## cpn-1 – CPN-1, Caenorhabditis elegans

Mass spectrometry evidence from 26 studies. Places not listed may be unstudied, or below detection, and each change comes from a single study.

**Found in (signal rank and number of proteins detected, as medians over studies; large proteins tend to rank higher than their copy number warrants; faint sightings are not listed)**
germline; rank 150 of 720 (1 study)
whole animal; rank 540 of 4700 (4 studies, 430 to 880)
whole body; rank 620 of 4700 (7 studies, 370 to 920)
young adult; rank 780 of 5200 (2 studies, 540 to 1000)
whole organism; rank 720 of 4100 (6 studies, 290 to 1300)
gonad; rank 600 of 2500 (1 study)
embryo; rank 610 of 1900 (1 study)
intestine; rank 690 of 2100 (1 study)
dauer larva; rank 880 of 3100 (1 study)
adult worm; rank 980 of 2100 (1 study)
larva; rank 1900 of 3300 (1 study)

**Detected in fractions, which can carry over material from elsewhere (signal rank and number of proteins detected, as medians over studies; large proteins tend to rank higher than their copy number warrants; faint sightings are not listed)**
whole-animal lysate, soluble fraction; rank 840 of 4000 (1 study)

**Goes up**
adult day 10 vs adult day 1 — single whole adult Caenorhabditis elegans worms — 2.9x (n=10)
adult day 5 vs adult day 1 — single whole adult Caenorhabditis elegans worms — 1.6x (n=11)
adult day 10 vs adult day 5 — single whole adult Caenorhabditis elegans worms — 1.6x (n=10)
added Hsp17 vs no added chaperone — soluble fraction of lysate from non-synchronized hsp-17 deletion Caenorhabditis elegans heated at 37 °C — 1.8x (n=4)
cisplatin (300 ug/ml, 6 h) vs untreated — 1-day-old adult Caenorhabditis elegans wild-type worms — 1.7x (n=4)

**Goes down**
L3 larvae (exiting dauer) vs dauer larvae — whole daf-2(e1370) mutant Caenorhabditis elegans larvae — 8.5x (n=3)
added Sip1 vs no added chaperone — insoluble fraction of lysate from non-synchronized hsp-17 deletion Caenorhabditis elegans heated at 37 °C — 3.4x (n=4)
metformin (100 mM) vs untreated, in wild-type worms — whole wild-type Caenorhabditis elegans worms grown on E. coli — 1.5x (n=3)

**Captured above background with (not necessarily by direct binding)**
ENDU-2::EGFP pull-down vs control pull-down — anti-GFP immunoprecipitates from Caenorhabditis elegans animals — quantified only in ENDU-2 IP (n=2)

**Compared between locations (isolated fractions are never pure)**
gonad vs intestine, tissue pooled from five worms — Caenorhabditis elegans — 2.4x higher (n=4)
gonad vs intestine — Caenorhabditis elegans — 9.7x higher (n=3)